## Proteins secreted by the mouse Melan-a melanocyte cell line into serum-free medium (rows 1–213 of 852)

Melan-a is a non-tumorigenic line of mouse skin melanocytes that is routinely grown with the phorbol ester PMA, which these cells need to proliferate. After washing, the cells were kept for 24 hours in serum-free, phenol red-free medium. The conditioned medium was then cleared of cells, filtered and concentrated, and its proteins were identified by label-free mass spectrometry.

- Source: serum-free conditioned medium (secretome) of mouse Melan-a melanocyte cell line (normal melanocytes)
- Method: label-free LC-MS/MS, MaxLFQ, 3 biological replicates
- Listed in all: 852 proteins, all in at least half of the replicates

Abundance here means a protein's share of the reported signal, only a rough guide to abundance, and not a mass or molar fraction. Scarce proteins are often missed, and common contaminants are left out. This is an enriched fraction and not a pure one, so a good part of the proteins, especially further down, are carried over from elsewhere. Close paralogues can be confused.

SPARC (Sparc): 44000 ppm, known location: secreted and extracellular space; Prostaglandin-H2 D-isomerase (Ptgds): 36000 ppm, known location: rough endoplasmic reticulum and nucleus; Actin, cytoplasmic 1 (Actb): 29000 ppm, known location: cytoplasm and cytoskeleton; Peroxiredoxin-1 (Prdx1): 27000 ppm, known location: cytoplasm; Heat shock cognate 71 kDa protein (Hspa8): 21000 ppm, known location: cytoplasm and melanosome; Vimentin (Vim): 21000 ppm, known location: cytoplasm and cytoskeleton; Peptidyl-prolyl cis-trans isomerase A (Ppia): 21000 ppm, known location: cytoplasm and secreted; Heat shock protein HSP 90-beta (Hsp90ab1): 19000 ppm, known location: cytoplasm and melanosome; Histone H4 (H4c1): 17000 ppm, known location: nucleus and chromosome; Elongation factor 1-alpha 1 (Eef1a1): 17000 ppm, known location: cytoplasm and nucleus; Fructose-bisphosphate aldolase A (Aldoa): 15000 ppm, known location: cytoplasm and myofibril; Histone H2A type 1-P (Hist1h2ap/Hist1h2ao/Hist1h2an/…): 15000 ppm, known location: nucleus and chromosome; Nucleoside diphosphate kinase A (Nme1): 14000 ppm, known location: cytoplasm and nucleus; Galectin-3-binding protein (Lgals3bp): 13000 ppm, known location: secreted and extracellular space; Pyruvate kinase PKM (Pkm): 12000 ppm, known location: cytoplasm and nucleus; Phosphoglycerate kinase 1 (Pgk1): 12000 ppm, known location: cytoplasm and cytosol; 5,6-dihydroxyindole-2-carboxylic acid oxidase (Tyrp1): 11000 ppm, known location: melanosome membrane; Histone H2B type 1-P (Hist1h2bp/H2bc12/H2bc4/…): 11000 ppm, known location: nucleus and chromosome; Procollagen C-endopeptidase enhancer 1 (Pcolce): 10000 ppm, known location: secreted.
Nucleoside diphosphate kinase B (Nme2): 10000 ppm, known location: cytoplasm and cell projection; 14-3-3 protein epsilon (Ywhae): 9700 ppm, known location: nucleus and cytoplasm; Amyloid-beta precursor protein (App): 9000 ppm, known location: cell membrane and membrane; Carboxypeptidase E (Cpe): 8600 ppm, known location: cytoplasmic vesicle and secretory vesicle; Cathepsin B (Ctsb): 8600 ppm, known location: lysosome and melanosome; Nucleobindin-1 (Nucb1): 8300 ppm, known location: Golgi and cytoplasm; Elongation factor 2 (Eef2): 8200 ppm, known location: cytoplasm and nucleus; Galectin-1 (Lgals1): 8200 ppm, known location: secreted and extracellular space; L-lactate dehydrogenase A chain (Ldha): 8100 ppm, known location: cytoplasm; Transitional endoplasmic reticulum ATPase (Vcp): 8000 ppm, known location: cytoplasm and cytosol; Alpha-enolase (Eno1): 7900 ppm, known location: cytoplasm and cell membrane; Triosephosphate isomerase (Tpi1): 7300 ppm, known location: cytoplasm; Prosaposin (Psap): 7300 ppm, known location: secreted and lysosome; Cystatin-C (Cst3): 7300 ppm, known location: secreted; Apolipoprotein E (Apoe): 7100 ppm, known location: secreted and extracellular space; Glutathione S-transferase P 1 (Gstp1/Gstp2): 6700 ppm, known location: cytoplasm and mitochondrion; Basement membrane-specific heparan sulfate proteoglycan core protein (Hspg2): 6300 ppm, known location: secreted and extracellular space; Moesin (Msn): 5800 ppm, known location: cell membrane and cytoplasm; Endoplasmic reticulum chaperone BiP (Hspa5): 5700 ppm, known location: endoplasmic reticulum and melanosome.
14-3-3 protein zeta/delta (Ywhaz): 5700 ppm, known location: cytoplasm and melanosome; Superoxide dismutase [Cu-Zn] (Sod1): 5600 ppm, known location: cytoplasm and nucleus; Alpha-actinin-4 (Actn4): 5500 ppm, known location: nucleus and cytoplasm; Phosphoglycerate mutase 1 (Pgam1): 5500 ppm; Calmodulin-3 (Calm3/Calm2/Calm1): 5500 ppm, known location: cytoplasm and cytoskeleton; Adipocyte enhancer-binding protein 1 (Aebp1): 5500 ppm, known location: secreted and cytoplasm; SPARC-like protein 1 (Sparcl1): 5400 ppm, known location: secreted and extracellular space; Glyceraldehyde-3-phosphate dehydrogenase (Gapdh): 5300 ppm, known location: cytoplasm and cytosol; Annexin A5 (Anxa5): 5200 ppm; Histone H3.2 (H3c2): 5100 ppm, known location: nucleus and chromosome; Phosphatidylethanolamine-binding protein 1 (Pebp1): 4900 ppm, known location: cytoplasm; Transcobalamin-2 (Tcn2): 4900 ppm, known location: secreted; Procollagen-lysine,2-oxoglutarate 5-dioxygenase 1 (Plod1): 4800 ppm, known location: rough endoplasmic reticulum membrane; Tubulin beta-5 chain (Tubb5): 4800 ppm, known location: cytoplasm and cytoskeleton; Calsyntenin-1 (Clstn1): 4600 ppm, known location: postsynaptic cell membrane and endoplasmic reticulum; Rho GDP-dissociation inhibitor 1 (Arhgdia): 4500 ppm, known location: cytoplasm; Heat shock protein HSP 90-alpha (Hsp90aa1): 4400 ppm, known location: nucleus and cytoplasm; Protein disulfide-isomerase A3 (Pdia3): 4200 ppm, known location: endoplasmic reticulum and melanosome; Cofilin-1 (Cfl1): 4100 ppm, known location: nucleus and cytoplasm.
Malate dehydrogenase, mitochondrial (Mdh2): 4100 ppm, known location: mitochondrion; Glucose-6-phosphate isomerase (Gpi): 3900 ppm, known location: cytoplasm and secreted; Transketolase (Tkt): 3900 ppm; Beta-2-microglobulin (B2m): 3800 ppm, known location: secreted; Glutathione S-transferase Mu 1 (Gstm1): 3700 ppm, known location: cytoplasm; Tropomyosin alpha-1 chain (Tpm1): 3700 ppm, known location: cytoplasm and cytoskeleton; Tubulin alpha-1B chain (Tuba1b/Tuba4a): 3700 ppm, known location: cytoplasm and cytoskeleton; Filamin-A (Flna): 3600 ppm, known location: cytoplasm and cell cortex; Acyl-CoA-binding protein (Dbi): 3600 ppm, known location: endoplasmic reticulum and Golgi; Peroxiredoxin-4 (Prdx4): 3400 ppm, known location: cytoplasm and endoplasmic reticulum; L-lactate dehydrogenase B chain (Ldhb): 3300 ppm, known location: cytoplasm and mitochondrion; Mannan-binding lectin serine protease 1 (Masp1): 3300 ppm, known location: secreted; Cadherin-2 (Cdh2): 3300 ppm, known location: cell membrane and sarcolemma; Prelamin-A/C (Lmna): 3200 ppm, known location: nucleus and nucleoplasm; Autotaxin (Enpp2): 3200 ppm, known location: secreted; Myosin-9 (Myh9): 3100 ppm, known location: cytoplasm and cytoskeleton; Protein disulfide-isomerase (P4hb): 3000 ppm, known location: endoplasmic reticulum and melanosome; Transmembrane glycoprotein NMB (Gpnmb): 3000 ppm, known location: cell membrane and melanosome membrane; Spectrin alpha chain, non-erythrocytic 1 (Sptan1): 2900 ppm, known location: cytoplasm and cytoskeleton.
Pigment epithelium-derived factor (Serpinf1): 2900 ppm, known location: secreted and melanosome; 10 kDa heat shock protein, mitochondrial (Hspe1): 2800 ppm, known location: mitochondrion; Gelsolin (Gsn): 2800 ppm, known location: cytoplasm and cytoskeleton; Glypican-1 (Gpc1): 2800 ppm, known location: cell membrane and endosome; Thioredoxin (Txn): 2800 ppm, known location: nucleus and cytoplasm; Clathrin heavy chain 1 (Cltc): 2800 ppm, known location: cytoplasmic vesicle membrane and membrane; Tropomyosin alpha-3 chain (Tpm3): 2800 ppm, known location: cytoplasm and cytoskeleton; Fatty acid synthase (Fasn): 2800 ppm, known location: cytoplasm and melanosome; Malate dehydrogenase, cytoplasmic (Mdh1): 2700 ppm, known location: cytoplasm and cytosol; Heterogeneous nuclear ribonucleoproteins A2/B1 (Hnrnpa2b1): 2600 ppm, known location: nucleus and nucleoplasm; Nucleolin (Ncl): 2600 ppm, known location: nucleus and nucleolus; Dickkopf-related protein 3 (Dkk3): 2500 ppm, known location: secreted; Phosphoserine aminotransferase (Psat1): 2500 ppm; A disintegrin and metalloproteinase with thrombospondin motifs 1 (Adamts1): 2400 ppm, known location: secreted and extracellular space; L-dopachrome tautomerase (Dct): 2400 ppm, known location: melanosome membrane and melanosome; Macrophage migration inhibitory factor (Mif): 2400 ppm, known location: secreted and cytoplasm; Metalloproteinase inhibitor 2 (Timp2): 2300 ppm, known location: secreted; Cathepsin D (Ctsd): 2300 ppm, known location: lysosome and melanosome; Peroxiredoxin-6 (Prdx6): 2300 ppm, known location: cytoplasm and lysosome.
Endoplasmin (Hsp90b1): 2300 ppm, known location: endoplasmic reticulum and sarcoplasmic reticulum lumen; Dihydropyrimidinase-related protein 2 (Dpysl2): 2300 ppm, known location: cytoplasm and cytosol; UTP--glucose-1-phosphate uridylyltransferase (Ugp2): 2200 ppm, known location: cytoplasm; Aldo-keto reductase family 1 member A1 (Akr1a1): 2100 ppm, known location: cytoplasm and cytosol; Calreticulin (Calr): 2100 ppm, known location: endoplasmic reticulum and cytoplasm; Peptidyl-prolyl cis-trans isomerase FKBP4 (Fkbp4): 2100 ppm, known location: cytoplasm and cytosol; Aspartate aminotransferase, mitochondrial (Got2): 2100 ppm, known location: mitochondrion and cell membrane; Rab GDP dissociation inhibitor beta (Gdi2): 2000 ppm, known location: cytoplasm and membrane; Histone H1.2 (H1-2): 1900 ppm, known location: nucleus and chromosome; Phosphoglucomutase-1 (Pgm1): 1900 ppm, known location: cytoplasm; Progranulin (Grn): 1900 ppm, known location: secreted and lysosome; Peroxiredoxin-2 (Prdx2): 1900 ppm, known location: cytoplasm; Spectrin beta chain, non-erythrocytic 1 (Sptbn1): 1900 ppm, known location: cytoplasm and cytoskeleton; Eukaryotic initiation factor 4A-I (Eif4a1): 1900 ppm, known location: cytoplasm and perinuclear region; Peptidyl-prolyl cis-trans isomerase B (Ppib): 1900 ppm, known location: endoplasmic reticulum and melanosome; 60 kDa heat shock protein, mitochondrial (Hspd1): 1700 ppm, known location: mitochondrion; Fatty acid-binding protein 5 (Fabp5): 1700 ppm, known location: cytoplasm and nucleus; Cathepsin Z (Ctsz): 1700 ppm, known location: lysosome; Heat shock 70 kDa protein 4 (Hspa4): 1700 ppm, known location: cytoplasm.
Leukotriene A-4 hydrolase (Lta4h): 1600 ppm, known location: cytoplasm; Aldo-keto reductase family 1 member B1 (Akr1b1): 1600 ppm, known location: cytoplasm; 6-phosphogluconate dehydrogenase, decarboxylating (Pgd): 1600 ppm, known location: cytoplasm; Calumenin (Calu): 1600 ppm, known location: endoplasmic reticulum and Golgi; Hemicentin-1 (Hmcn1): 1500 ppm, known location: secreted and extracellular space; High mobility group protein B1 (Hmgb1): 1500 ppm, known location: nucleus and cytoplasm; NPC intracellular cholesterol transporter 2 (Npc2): 1500 ppm, known location: secreted and endoplasmic reticulum; Eukaryotic translation initiation factor 5A-1 (Eif5a): 1500 ppm, known location: cytoplasm and nucleus; Vinculin (Vcl): 1500 ppm, known location: cell membrane and cell junction; Stress-induced-phosphoprotein 1 (Stip1): 1400 ppm, known location: cytoplasm and nucleus; Aspartate aminotransferase, cytoplasmic (Got1): 1400 ppm, known location: cytoplasm; Hypoxia up-regulated protein 1 (Hyou1): 1400 ppm, known location: endoplasmic reticulum; Polyadenylate-binding protein 1 (Pabpc1): 1400 ppm, known location: cytoplasm and stress granule; Myosin light polypeptide 6 (Myl6): 1400 ppm; 14-3-3 protein gamma (Ywhag): 1300 ppm, known location: cytoplasm and cytosol; Protein SET (Set): 1300 ppm, known location: cytoplasm and cytosol; Fibronectin (Fn1): 1300 ppm, known location: secreted and extracellular space; Translationally-controlled tumor protein (Tpt1): 1300 ppm, known location: cytoplasm; Adenosylhomocysteinase (Ahcy): 1300 ppm, known location: cytoplasm and melanosome.
Synaptic vesicle membrane protein VAT-1 homolog (Vat1): 1300 ppm, known location: cytoplasm and mitochondrion; Exportin-2 (Cse1l): 1300 ppm, known location: cytoplasm and nucleus; V-type proton ATPase catalytic subunit A (Atp6v1a): 1300 ppm, known location: cytoplasm and cytosol; Large ribosomal subunit protein uL1 (Rpl10a): 1300 ppm, known location: cytoplasm; WD repeat-containing protein 1 (Wdr1): 1200 ppm, known location: cytoplasm and cytoskeleton; Protein disulfide-isomerase A4 (Pdia4): 1200 ppm, known location: endoplasmic reticulum and melanosome; Elongation factor 1-gamma (Eef1g): 1200 ppm; Stress-70 protein, mitochondrial (Hspa9): 1200 ppm, known location: mitochondrion and nucleus; Ubiquitin-ribosomal protein eL40 fusion protein (Uba52/Rps27a/Ubb/…): 1200 ppm, known location: cytoplasm and nucleus; 45 kDa calcium-binding protein (Sdf4): 1200 ppm, known location: Golgi; Hsc70-interacting protein (St13): 1200 ppm, known location: cytoplasm; Spliceosome RNA helicase Ddx39b (Ddx39b): 1200 ppm, known location: nucleus and cytoplasm; GTP-binding nuclear protein Ran (Ran): 1100 ppm, known location: nucleus and cytoplasm; Nucleophosmin (Npm1): 1100 ppm, known location: nucleus and nucleolus; Agrin (Agrn): 1100 ppm, known location: synapse and cell membrane; 14-3-3 protein beta/alpha (Ywhab): 1100 ppm, known location: cytoplasm and melanosome; T-complex protein 1 subunit theta (Cct8): 1100 ppm, known location: cytoplasm and cytoskeleton; Annexin A1 (Anxa1): 1100 ppm, known location: nucleus and cytoplasm; Large ribosomal subunit protein P2 (Rplp2): 1100 ppm.
Transaldolase (Taldo1): 1100 ppm, known location: nucleus and cytoplasm; Ganglioside GM2 activator (Gm2a): 1100 ppm, known location: lysosome; Importin-5 (Ipo5): 1100 ppm, known location: cytoplasm and nucleus; Xylosyltransferase 1 (Xylt1): 1100 ppm, known location: Golgi; Adenosine 5'-monophosphoramidase HINT1 (Hint1): 1000 ppm, known location: cytoplasm and nucleus; Poly(rC)-binding protein 1 (Pcbp1): 1000 ppm, known location: nucleus and cytoplasm; Plectin (Plec): 1000 ppm, known location: cytoplasm and cytoskeleton; 14-3-3 protein eta (Ywhah): 1000 ppm, known location: cytoplasm; Fibulin-1 (Fbln1): 1000 ppm, known location: secreted and extracellular space; Elongation factor 1-delta (Eef1d): 1000 ppm, known location: nucleus; Copper transport protein ATOX1 (Atox1): 1000 ppm; Large ribosomal subunit protein uL18 (Rpl5): 990 ppm, known location: cytoplasm and nucleus; Adenylyl cyclase-associated protein 1 (Cap1): 980 ppm, known location: cell membrane; Chromobox protein homolog 3 (Cbx3): 970 ppm, known location: nucleus; Importin subunit beta-1 (Kpnb1): 970 ppm, known location: cytoplasm and nucleus; Talin-1 (Tln1): 960 ppm, known location: cell projection and ruffle membrane; Proteasome subunit beta type-5 (Psmb5): 960 ppm, known location: cytoplasm and nucleus; 72 kDa type IV collagenase (Mmp2): 960 ppm, known location: secreted and extracellular space; Neutral alpha-glucosidase AB (Ganab): 950 ppm, known location: endoplasmic reticulum and Golgi.
Heterogeneous nuclear ribonucleoprotein K (Hnrnpk): 950 ppm, known location: cytoplasm and nucleus; Ceruloplasmin (Cp): 950 ppm, known location: secreted; Aconitate hydratase, mitochondrial (Aco2): 930 ppm, known location: mitochondrion; Angiotensinogen (Agt): 930 ppm, known location: secreted; ATP synthase F(1) complex subunit alpha, mitochondrial (Atp5f1a): 920 ppm, known location: mitochondrion and cell membrane; 14-3-3 protein theta (Ywhaq): 920 ppm, known location: cytoplasm; V-type proton ATPase subunit S1 (Atp6ap1): 900 ppm, known location: endoplasmic reticulum and cytoplasmic vesicle; Proteasome subunit alpha type-7 (Psma7): 860 ppm, known location: cytoplasm and nucleus; Parathymosin (Ptms): 860 ppm; Proteasome subunit alpha type-3 (Psma3): 850 ppm, known location: cytoplasm and nucleus; Proteasome subunit alpha type-1 (Psma1): 840 ppm, known location: cytoplasm and nucleus; Serine/threonine-protein phosphatase 2A 65 kDa regulatory subunit A alpha isoform (Ppp2r1a): 840 ppm, known location: cytoplasm and nucleus; Annexin A2 (Anxa2): 840 ppm, known location: secreted and extracellular space; Heterogeneous nuclear ribonucleoprotein A/B (Hnrnpab): 840 ppm, known location: nucleus and cytoplasm; Nuclear migration protein nudC (Nudc): 840 ppm, known location: cytoplasm and cytoskeleton; F-actin-capping protein subunit beta (Capzb): 830 ppm, known location: cytoplasm and cytoskeleton; Ubiquitin-conjugating enzyme E2 L3 (Ube2l3): 830 ppm, known location: nucleus and cytoplasm; Apolipoprotein D (Apod): 820 ppm, known location: secreted; 6-phosphogluconolactonase (Pgls): 820 ppm, known location: cytoplasm.
Actin-related protein 3 (Actr3): 810 ppm, known location: cytoplasm and cytoskeleton; Bone morphogenetic protein 1 (Bmp1): 800 ppm, known location: Golgi and secreted; Neuronal cell adhesion molecule (Nrcam): 800 ppm, known location: cell membrane and cell projection; Ubiquitin-conjugating enzyme E2 variant 1 (Ube2v1/Ube2v2): 790 ppm, known location: nucleus; UDP-N-acetylhexosamine pyrophosphorylase-like protein 1 (Uap1l1): 790 ppm; Ferritin light chain 1 (Ftl1): 790 ppm, known location: cytoplasm and cytoplasmic vesicle; Proteasome subunit alpha type-6 (Psma6): 770 ppm, known location: cytoplasm and nucleus; Small ribosomal subunit protein uS2 (Rpsa): 770 ppm, known location: cell membrane and cytoplasm; Dystroglycan 1 (Dag1): 770 ppm, known location: secreted and extracellular space; Osteopontin (Spp1): 750 ppm, known location: secreted; Glycine--tRNA ligase (Gars1): 740 ppm, known location: cytoplasm and mitochondrion; Oligoribonuclease, mitochondrial (Rexo2): 740 ppm, known location: mitochondrion and cytoplasm; Cytochrome b5 (Cyb5a): 730 ppm, known location: endoplasmic reticulum and microsome membrane; Glutathione S-transferase Mu 2 (Gstm2): 730 ppm, known location: cytoplasm; Actin-related protein 2 (Actr2): 730 ppm, known location: cytoplasm and cytoskeleton; Annexin A6 (Anxa6): 720 ppm, known location: cytoplasm and melanosome; Peptidyl-prolyl cis-trans isomerase FKBP3 (Fkbp3): 700 ppm, known location: nucleus; Destrin (Dstn): 700 ppm; Small ribosomal subunit protein uS3 (Rps3): 690 ppm, known location: cytoplasm and nucleus.
Tissue-type plasminogen activator (Plat): 670 ppm, known location: secreted and extracellular space; Heterogeneous nuclear ribonucleoprotein A3 (Hnrnpa3): 660 ppm, known location: nucleus; Small ribosomal subunit protein eS12 (Rps12): 660 ppm, known location: nucleus and nucleolus; Small ribosomal subunit protein RACK1 (Rack1): 660 ppm, known location: cell membrane and cytoplasm.

SPARC leads the list, and prostaglandin-H2 D-isomerase, cystatin C, apolipoprotein E, prosaposin and procollagen C-endopeptidase enhancer are classic secreted proteins. The melanosomal enzyme Tyrp1 ranks high, which fits melanocytes. Many cytoplasmic and nuclear proteins are also abundant (actin, glycolytic enzymes, chaperones, histones), as is common in conditioned media, where they can come from dying cells or extracellular vesicles.